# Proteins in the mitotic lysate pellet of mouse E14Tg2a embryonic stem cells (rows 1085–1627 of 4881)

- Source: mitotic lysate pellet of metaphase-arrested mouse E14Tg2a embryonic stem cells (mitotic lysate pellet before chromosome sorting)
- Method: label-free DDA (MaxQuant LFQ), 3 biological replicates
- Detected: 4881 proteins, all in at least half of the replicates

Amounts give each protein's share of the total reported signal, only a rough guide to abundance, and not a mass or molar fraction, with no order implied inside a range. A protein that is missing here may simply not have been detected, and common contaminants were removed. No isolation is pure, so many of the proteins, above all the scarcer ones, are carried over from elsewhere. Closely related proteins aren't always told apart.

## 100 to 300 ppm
gene_name,usual_location
Agrn,synapse and cell membrane
Aimp2,cytoplasm and cytosol
Aldh18a1,mitochondrion
Anxa11,cytoplasm and melanosome
Ap2a2,cell membrane and membrane
Arcn1,cytoplasm and Golgi
Ash2l,nucleus
Atp1b1,cell membrane and apical cell membrane
Cdk12,nucleus
Cep131,cytoplasm and cytoskeleton
Clic4,cytoplasm and cytoskeleton
Clpx,mitochondrion
Cnpy2,endoplasmic reticulum
Colgalt1,endoplasmic reticulum
Creb1,nucleus
Cyc1,mitochondrion
Dap3,mitochondrion
Ddx42,cytoplasm and nucleus
Ddx51,nucleus and nucleolus
Dimt1,nucleus and nucleoplasm
Dis3,cytoplasm and nucleus
Dppa2,nucleus
Ehmt2,nucleus and chromosome
Eif3f,cytoplasm
Elob,nucleus
Epha2,cell membrane and cell projection
Erlin2,endoplasmic reticulum
Etf1,cytoplasm
Exoc4,midbody and midbody ring
FAM120A,cytoplasm and cell membrane
Flot2,cell membrane and membrane
Galk1,
Gnai2,cytoplasm and cytoskeleton
Gprasp1,cytoplasm
Gspt1,
Gsto1,cytoplasm and cytosol
Gtf2i,cytoplasm and nucleus
Hadhb,mitochondrion and endoplasmic reticulum
Ik,nucleus and nucleoplasm
Imp4,nucleus and nucleolus
Kdm1a,nucleus and chromosome
Kif20b,nucleus and cytoplasm
Kif22,nucleus and cytoplasm
Lire1,nucleus and nucleolus
Lman1,endoplasmic reticulum and Golgi
Mat2b,
Myo18a,Golgi and cytoplasm
Ndufb10,mitochondrion
Nisch,cell membrane and cytoplasm
Nmt1,cytoplasm and cytosol
Nol11,nucleus and nucleolus
Nop9,
Nudt21,nucleus and cytoplasm
Nup160,nucleus and nuclear pore complex
Ogt,cytoplasm and nucleus
Pak2,cytoplasm and nucleus
Palm3,cytoplasm and cell membrane
Pdlim1,cytoplasm and cytoskeleton
Pds5a,nucleus
Pgls,cytoplasm
Phf14,nucleus and chromosome
Plin3,lipid droplet and endosome membrane
Plod2,rough endoplasmic reticulum membrane
Pml,nucleus and nucleoplasm
Pou5f1,cytoplasm and nucleus
Ppp2r1b,
Prrc2a,cytoplasm and nucleus
Psap,secreted and lysosome
Psma3,cytoplasm and nucleus
Psmb2,cytoplasm and nucleus
Psmd14,
Pum1,cytoplasm and p-body
Rbm10,nucleus
Rfc2,nucleus
Rnh1,cytoplasm and nucleus
Sarnp,nucleus
Sdhb,mitochondrion
Septin7,cytoplasm and chromosome
Shroom2,apical cell membrane and cell junction
Snrpc,nucleus
Snx2,early endosome membrane and cell projection
Snx3,early endosome and cytoplasmic vesicle
Sparc,secreted and extracellular space
Ssbp1,mitochondrion
Stau1,cytoplasm and rough endoplasmic reticulum
Suclg1,mitochondrion
Tbca,cytoplasm and cytoskeleton
Tp53,cytoplasm and nucleus
Ttn,cytoplasm and nucleus
Uaca,nucleus and cytoplasm
Uchl3/Uchl4,cytoplasm
Uchl5,cytoplasm and nucleus
Vps35,cytoplasm and membrane
Wapl,nucleus and chromosome
Yme1l1,mitochondrion
Zfp292,nucleus
Zranb2,nucleus
Zscan10,nucleus

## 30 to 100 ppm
gene_name,usual_location
Abcd3,peroxisome
Acaa1a/Acaa1b,peroxisome
Acaca,cytoplasm and cytosol
Acad9,mitochondrion
Acads,mitochondrion
Acat2,cytoplasm and cytosol
Adk,nucleus and cytoplasm
Afg3l1,mitochondrion
Ago2,cytoplasm and p-body
Agps,peroxisome
Akap1,mitochondrion and endoplasmic reticulum
Akap9,Golgi and cytoplasm
Alg13,endoplasmic reticulum
Amt,mitochondrion
Ankrd17,cytoplasm and nucleus
Ap1b1,cytoplasmic vesicle and clathrin-coated vesicle membrane
Ap2a1,cell membrane and membrane
Ap2m1,cell membrane and membrane
Apc,cell junction and adherens junction
Aprt,cytoplasm
Aqr,nucleus and nucleoplasm
Arhgap1,cytoplasm
Arhgap23,
Arhgap32,postsynaptic density and cell projection
Arid5b,nucleus
Arpc2,cytoplasm and cytoskeleton
Arpc3,cytoplasm and cytoskeleton
Arpc4,cytoplasm and cytoskeleton
Arvcf,cell junction and adherens junction
Aspm,cytoplasm and cytoskeleton
Atad1,mitochondrion and peroxisome
Atad2,nucleus
Atf2,nucleus and cytoplasm
Atp13a1,endoplasmic reticulum
Atp5me,mitochondrion
Atp5mf,mitochondrion
Atp5mj,mitochondrion
Atp6v0d1,membrane and lysosome
Atp6v1c1,cytoplasmic vesicle and secretory vesicle
Atp6v1e1,apical cell membrane and cytoplasmic vesicle
Atp6v1f,cytoplasmic vesicle and secretory vesicle
Atp6v1h,cytoplasmic vesicle and clathrin-coated vesicle membrane
Aurka,cytoplasm and cytoskeleton
Bcam,cell membrane
Bcap31,endoplasmic reticulum
Bcas2,nucleus and nucleolus
Birc6,Golgi and endosome
Blm,nucleus
Blmh,cytoplasm and cytoplasmic granule
Brd2,nucleus and chromosome
Btf3l4,
Bzw2,cytoplasm
Ca4,cell membrane
Ccnb1,cytoplasm and nucleus
Cdc123,cytoplasm
Cdc40,nucleus
Cdca2,nucleus
Cdk5rap3,endoplasmic reticulum and cytoplasm
Cenpc,nucleus and chromosome
Chchd2,nucleus and mitochondrion
Chchd6,mitochondrion
Chd9,cytoplasm and nucleus
Chmp4b,cytoplasm and cytosol
Chordc1,
Cip2a,cytoplasm and chromosome
Cit,cytoplasm
Clasp2,cytoplasm and cytoskeleton
Cltb,cytoplasmic vesicle membrane and membrane
Cluh,cytoplasm and cytoplasmic granule
Cobl,cell membrane and cytoplasm
Coil,nucleus and cajal body
Col4a1,secreted and extracellular space
Cotl1,cytoplasm and cytoskeleton
Cox6b1,mitochondrion
Cox7c,mitochondrion
Cpsf1,nucleus and nucleoplasm
Cpsf6,nucleus and nucleoplasm
Crocc,cytoplasm and cytoskeleton
Csnk2b,nucleus
Csrp2,nucleus
Ctcf,nucleus and nucleoplasm
Cth,cytoplasm
Ctsd,lysosome and melanosome
Ctsl,lysosome and apical cell membrane
Ctsz,lysosome
Cul4a,
Cul7,cytoplasm and cytoskeleton
Cycs,mitochondrion
Cyfip1,cytoplasm and perinuclear region
Cyrib,membrane and mitochondrion
Dbi,endoplasmic reticulum and Golgi
Dbt,mitochondrion
Dcakd,
Dctn1,cytoplasm and cytoskeleton
Dctn2,cytoplasm and cytoskeleton
Ddt,cytoplasm
Ddx10,cytoplasm and nucleus
Ddx24,cytoplasm and nucleus
Ddx28,nucleus and mitochondrion
Ddx31,nucleus and nucleolus
Ddx39b,nucleus and cytoplasm
Ddx3y,cytoplasm and nucleus
Ddx47,nucleus and nucleolus
Ddx50,nucleus and nucleolus
Ddx52,nucleus and nucleolus
Ddx54,nucleus and nucleolus
Dhx36,nucleus and cytoplasm
Dido1,cytoplasm and nucleus
Dnajb11,endoplasmic reticulum
Dnajc2,nucleus and cytoplasm
Dnajc9,nucleus and cytoplasm
Dnm1l,cytoplasm and cytosol
Dnm2,cytoplasm and cytoskeleton
Dnpep,cytoplasm
Dock7,cell projection and axon
Dpf2,nucleus and cytoplasm
Dpm1,endoplasmic reticulum
Dpp3,cytoplasm and cytosol
Drg1,nucleus and cytoplasm
Dsp,cell junction and desmosome
Dync1li1,cytoplasm and chromosome
Dynll1,cytoplasm and cytoskeleton
Dynlrb1,cytoplasm and cytoskeleton
Ecpas,endoplasmic reticulum and endosome
Edf1,cytoplasm and nucleus
Eef1e1,cytoplasm and nucleus
Ehmt1,nucleus and chromosome
Eif3m,cytoplasm
Emb,cell membrane and synapse
Enah,cytoplasm and cytoskeleton
Eny2,nucleus and nucleoplasm
Epcam,lateral cell membrane and cell junction
Eps15l1,cell membrane and nucleus
Erp29,endoplasmic reticulum and melanosome
Erp44,endoplasmic reticulum
Espl1,cytoplasm and nucleus
Esrrb,nucleus and cytoplasm
Esyt1,endoplasmic reticulum and cell membrane
Ewsr1,nucleus and cytoplasm
Faf1,nucleus
Fam169a,nucleus
Fam50a,nucleus
Fam83h,cytoplasm and cytoskeleton
Far1,peroxisome
Fblim1,cell junction and focal adhesion
Fbxo30,
Fdps,cytoplasm
Fen1,nucleus and nucleolus
Fiz1,cytoplasm and nucleus
Fkbp1a,cytoplasm and cytosol
Fkbp8,mitochondrion
Fkbp9,endoplasmic reticulum
Fsaf1,chromosome and nucleus
Ftl1,cytoplasm and cytoplasmic vesicle
Gatad2b,nucleus and chromosome
Gfm1,mitochondrion
Gfpt2,
Gigyf1,
Glipr2,Golgi
Glyr1,nucleus and chromosome
Grsf1,mitochondrion
Gtf2e1,nucleus
Gtf2e2,nucleus
Gtpbp1,cytoplasm
H1-4,nucleus and chromosome
Hadh,mitochondrion and nucleus
Hat1,nucleus and mitochondrion
Hax1,mitochondrion and endoplasmic reticulum
Hcfc1,nucleus and cytoplasm
Hdac2,nucleus and cytoplasm
Heatr3,
Hira,nucleus and pml body
Hjurp,nucleus and nucleolus
Hmces,chromosome
Hmg20a,nucleus
Hnrnpll,
Hook2,cytoplasm and cytoskeleton
Hsd17b12,endoplasmic reticulum
Hspa14,cytoplasm and cytosol
Hspbap1,cytoplasm
Iars2,mitochondrion
Idh3g,mitochondrion
Idi1,peroxisome
Imp3,nucleus and nucleolus
Ino80,cytoplasm and nucleus
Ints3,nucleus and cytoplasm
Ints6,nucleus and chromosome
Ipo4,cytoplasm and nucleus
Ipo9,cytoplasm and nucleus
Irf2bpl,nucleus
Itpk1,
Itpr3,endoplasmic reticulum and cytoplasmic vesicle
Jmjd1c,nucleus
Jpt2,cytoplasm and nucleus
Kdm3a,cytoplasm and nucleus
Kdm5b,nucleus
Knop1,nucleus and nucleolus
Kntc1,cytoplasm and nucleus
Lamp1,lysosome and endosome membrane
Larp7,nucleus and nucleoplasm
Ldhb,cytoplasm and mitochondrion
Lgmn,lysosome
Lig3,nucleus
Llgl2,cytoplasm
Llph,nucleus and nucleolus
Lman2,Golgi
Lrrc40,
Lrrc47,
Lsg1,cytoplasm and endoplasmic reticulum
Lsm12,cytoplasm
Lta4h,cytoplasm
Ltn1,cytoplasm and cytosol
Ltv1,
Luc7l,
Macroh2a2,nucleus and chromosome
Mad1l1,nucleus and chromosome
Magohb/Magoh,nucleus
Manf,secreted and endoplasmic reticulum
Map1b,cytoplasm and cytoskeleton
Marcksl1,cytoplasm and cytoskeleton
Mark2,cell membrane and lateral cell membrane
Mcm10,nucleus
Me2,mitochondrion
Melk,cell membrane
Metap1,cytoplasm
Mis18bp1,nucleus and chromosome
Mix23,
Mkrn1,
Mme,cell membrane
Morc3,nucleus and nucleoplasm
Morf4l2,nucleus
Mre11,nucleus and chromosome
Mrpl12,mitochondrion
Mrpl15,mitochondrion
Mrpl16,mitochondrion
Mrps27,cytoplasm and mitochondrion
Msn,cell membrane and cytoplasm
Msto1,mitochondrion and cytoplasm
Mt2,
Mta3,nucleus and cytoplasm
Mtf2,nucleus
Mthfd2,mitochondrion
Myl3,
Myof,cell membrane and nucleus
N4bp3,cytoplasmic vesicle and cell projection
Naa25,cytoplasm
Naa50,cytoplasm and nucleus
Nans,cytoplasm
Ncapd3,nucleus
Ncbp1,nucleus and cytoplasm
Ndufa10,mitochondrion
Ndufs1,mitochondrion
Ndufs3,mitochondrion
Ndufv2,mitochondrion
Nedd4l,cytoplasm and Golgi
Nfx1,nucleus
Ngdn,nucleus and nucleolus
Nherf1,cytoplasm and apical cell membrane
Niban2,cytoplasm and cytosol
Nid1,secreted and extracellular space
Nipbl,nucleus and chromosome
Nipsnap1,mitochondrion
Nit2,cytoplasm
Nomo1,endoplasmic reticulum
Npm3,nucleus and nucleolus
Nsa2,nucleus and nucleolus
Nsun5,nucleus and nucleolus
Nucb1,Golgi and cytoplasm
Nudt5,nucleus
Nup214,nucleus and nuclear pore complex
Nup37,chromosome and centromere
Nup85,nucleus and nuclear pore complex
Nusap1,cytoplasm and nucleus
Oat,mitochondrion
Orc4,nucleus
Otub1,cytoplasm
Paf1,nucleus
Paxbp1,nucleus
Pbdc1,
Pck2,mitochondrion
Pdcd5,
Pdcd6,endoplasmic reticulum and cytoplasmic vesicle
Pdzd11,cytoplasm and cell junction
Pfdn1,
Pfdn2,nucleus and cytoplasm
Pgam5,mitochondrion
Picalm,cell membrane and membrane
Pik3c2a,cell membrane and cytoplasmic vesicle
Pin1,nucleus and cytoplasm
Pisd,mitochondrion and cytoplasm
Plod1,rough endoplasmic reticulum membrane
Plpbp,
Pmf1,nucleus and chromosome
Pmm2,cytoplasm
Pmpca,mitochondrion
Pnp,cytoplasm
Pold1,nucleus
Poldip2,mitochondrion and nucleus
Polr1b,nucleus and nucleolus
Polr1c,nucleus and cytoplasm
Polr2c,nucleus
Ppig,nucleus
Ppp1ca,cytoplasm and nucleus
Ppp2r2a,
Ppp6r3,cytoplasm and nucleus
Prc1,nucleus and cytoplasm
Prim1,
Prp4k,nucleus and chromosome
Prpf31,nucleus and cajal body
Prps1,
Psat1,
Psma6,cytoplasm and nucleus
Psmb5,cytoplasm and nucleus
Psmb7,cytoplasm and nucleus
Psmd5,
Psmd8,
Psme1,
Pspc1,nucleus and nucleolus
Ptcd3,mitochondrion
Ptrh2,mitochondrion
Pwp1,nucleus and nucleolus
Rab10,cytoplasmic vesicle membrane and Golgi
Rab14,recycling endosome and early endosome membrane
Rab1b,cytoplasm and membrane
Rab9a,cell membrane and endoplasmic reticulum
Rac1/Rac2/Rac3,cell membrane and melanosome
Rbbp6,nucleus and nucleolus
Rbm17,nucleus
Rbm19,nucleus and nucleolus
Rbm27,cytoplasm and nucleus
Rbm34,nucleus and nucleolus
Rbm5,nucleus
Rbpms2,cytoplasm and nucleus
Rcor2,nucleus
Resf1,nucleus
Rfc3,nucleus
Rfc5,nucleus
Rhoa,cell membrane and cytoplasm
Rictor,cell membrane and endoplasmic reticulum
Rmdn3,mitochondrion and cytoplasm
Rnf2,nucleus and cytoplasm
Rnmt,nucleus
Rpap3,
Rpf1,nucleus and nucleolus
S100a6,nucleus and cytoplasm
Samhd1,nucleus and chromosome
Scpep1,secreted
Sdf4,Golgi
Sec13,cytoplasmic vesicle and copii-coated vesicle membrane
Sec22b,endoplasmic reticulum and Golgi
Sec23b,cytoplasmic vesicle and copii-coated vesicle membrane
Sec31a,cytoplasm and cytoplasmic vesicle
Septin11,cytoplasm and cytoskeleton
Sf3a2,nucleus
Sf3b4,nucleus
Sf3b5,nucleus
Sfr1,nucleus
Sfxn1,mitochondrion
Sgo1,nucleus and chromosome
Sgta,cytoplasm and nucleus
Sh3gl1,cytoplasm and early endosome membrane
Sin3a,nucleus and nucleolus
Sipa1l2,
Sipa1l3,apical cell membrane
Slc25a1,mitochondrion
Slc2a1,cell membrane and photoreceptor inner segment
Slu7,nucleus and cytoplasm
Slx9,nucleus and nucleolus
Smarce1,nucleus
Smchd1,chromosome
Snrpb2,nucleus
Snrpd3,cytoplasm and cytosol
Snx5,endosome and early endosome
Soat1,endoplasmic reticulum
Spats2,cytoplasm
Spice1,cytoplasm and cytoskeleton
Srp54,nucleus and cytoplasm
Srsf4,nucleus
Ssr1,endoplasmic reticulum
Stmn2,cytoplasm and perinuclear region
Stub1,cytoplasm and nucleus
Sumo1,nucleus and cytoplasm
Supt5h,nucleus
Suz12,nucleus and chromosome
Svil,cell membrane and cytoplasm
Tacc3,cytoplasm and cytoskeleton
Tamm41,mitochondrion
Tasor2,
Tbrg4,mitochondrion
Tcerg1,nucleus
Tfip11,cytoplasm and nucleus
Timm13,mitochondrion
Timm44,mitochondrion
Tmem9b/Tmem9,lysosome and early endosome membrane
Tnpo3,nucleus and cytoplasm
Tns3,cell junction and focal adhesion
Tomm34,cytoplasm and mitochondrion
Tpd52,
Traf4,cytoplasm and nucleus
Trim27,nucleus and cytoplasm
Trim41,cytoplasm and nucleus
Trmt10c,mitochondrion
Trnt1,mitochondrion and cytoplasm
Tsfm,mitochondrion
Tsr1,nucleus and nucleolus
Ttk,
Ttll12,cytoplasm and midbody
Tubb3,cytoplasm and cytoskeleton
Tubgcp2,cytoplasm and cytoskeleton
Twf1,cytoplasm and cytoskeleton
Uba6,
Ube2k,cytoplasm
Ube2v1,nucleus
Ube4b,cytoplasm and nucleus
Ubr7,
Ubxn1,cytoplasm
Uchl1,cytoplasm and endoplasmic reticulum
Uck2,
Upp1,
Uqcrb,mitochondrion
Uqcrfs1,mitochondrion
Uqcrq,mitochondrion
Usp15,cytoplasm and nucleus
Usp39,nucleus
Usp45,photoreceptor inner segment and cytoplasm
Usp48,cytoplasm and nucleus
Usp54,
Vrk1,nucleus and cytoplasm
Washc2,early endosome membrane and cell membrane
Wdr5,nucleus
Wdr62,nucleus and cytoplasm
Wdr77,nucleus and cytoplasm
Yes1,cell membrane and cytoplasm
Ythdf1,cytoplasm and p-body
Yy1,nucleus and cytoplasm
Zc3h15,cytoplasm and nucleus
Zfp2,nucleus
Zfp57,nucleus
Zfr,nucleus and cytoplasm
Znf106,nucleus and nucleolus
Znf318,nucleus
Znf532,nucleus
Znf622,cytoplasm and nucleus
Znhit3,cytoplasm and nucleus
Zw10,cytoplasm and endoplasmic reticulum